Bos taurus RAB1A (RAB1A, member RAS oncogene family)

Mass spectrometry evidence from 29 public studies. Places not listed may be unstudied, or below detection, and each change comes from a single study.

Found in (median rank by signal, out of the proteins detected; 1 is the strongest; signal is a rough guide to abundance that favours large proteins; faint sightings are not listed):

- embryo | #52 of 1700 (1 study)
- 8-12 cell embryo | #55 of 1600 (1 study)
- 4-6 cell embryo | #56 of 1600 (1 study)
- myoblasts | #190 of 4800 (1 study)
- milk (Bos mutus with Bos taurus) | #57 of 410 (1 study)
- milk | #72 of 400 (3 studies, 39 to 240)
- arcuate nucleus | #280 of 4300 (1 study)
- endometrial epithelial cells | #230 of 1700 (1 study)
- corpus luteum | #280 of 1700 (1 study)
- oocytes | #200 of 840 (1 study)
- kidney | #510 of 5200 (1 study)
- cerebral cortex | #260 of 1200 (1 study)
- testis | #530 of 4400 (1 study)
- submandibular gland | #570 of 3100 (1 study)
- sour cream (microbial community with Bos taurus) | #210 of 400 (1 study)
- rumen epithelium | #570 of 3000 (1 study)
- blastocyst | #490 of 2200 (2 studies, 85 to 890)
- vitreous humor | #460 of 1200 (1 study)
- sperm | #610 of 1700 (1 study)
- anterior pituitary | #1300 of 3800 (1 study)
- granulosa cells | #1600 of 4100 (1 study)
- MDBK cells | #1600 of 3100 (1 study)
- MDBK cells (Bos taurus with Caprine alphaherpesvirus 1) | #1600 of 3100 (1 study)

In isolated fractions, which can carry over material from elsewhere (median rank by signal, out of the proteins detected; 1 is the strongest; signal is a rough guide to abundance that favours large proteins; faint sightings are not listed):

- rod outer segments, membranes | #37 of 2900 (1 study)
- milk, extracellular vesicles | #62 of 490 (1 study)
- seminal plasma, extracellular vesicles | #120 of 1800 (1 study)
- heart, mitochondria | #260 of 3500 (1 study)
- infant formula, extracellular vesicles | #110 of 480 (1 study)
- uterine fluid, extracellular vesicles | #210 of 1600 (2 studies, 210 to 220)
- lens cortex, insoluble fraction | #200 of 1200 (1 study)
- blood serum, filter-retained particles | #190 of 1100 (1 study)

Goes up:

- pregnancy month >7 vs month 1-2, in corpus luteum of German Fleckvieh dairy cows: 1.6-fold (n=8)

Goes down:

- blastocyst vs 8-12 cell stage, in pools of 4 in vivo-developed embryos from Holstein donor cows: 4.1-fold (n=4)

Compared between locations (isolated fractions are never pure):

- outer cortex region 1 vs outer cortex region 2, in insoluble fraction of lens cortex fiber cells from bovine lenses: 1.6-fold lower (n=4)